**Equus caballus FAM185A Family with sequence similarity 185 member A**

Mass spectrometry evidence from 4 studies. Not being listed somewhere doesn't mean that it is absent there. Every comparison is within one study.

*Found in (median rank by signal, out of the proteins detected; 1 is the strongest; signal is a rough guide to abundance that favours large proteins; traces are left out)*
• deep digital flexor tendon; no. 440 of 3900 (1 study)
• superficial digital flexor tendon; no. 590 of 4600 (1 study)
• common digital extensor tendon; no. 910 of 3800 (1 study)
• left ventricle; no. 1200 of 3600 (2 studies, 880 to 1500)
• left atrium; no. 1400 of 3800 (2 studies, 1100 to 1600)
• right ventricle; no. 1600 of 4600 (1 study)
• right atrium; no. 1600 of 3900 (2 studies, 1200 to 2000)
• articular cartilage; no. 1400 of 3000 (1 study)

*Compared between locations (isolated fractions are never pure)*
• deep digital flexor tendon vs common digital extensor tendon [Equus caballus]: 2.3x higher (n=19)
• superficial digital flexor tendon vs common digital extensor tendon [Equus caballus]: 1.9x higher (n=19)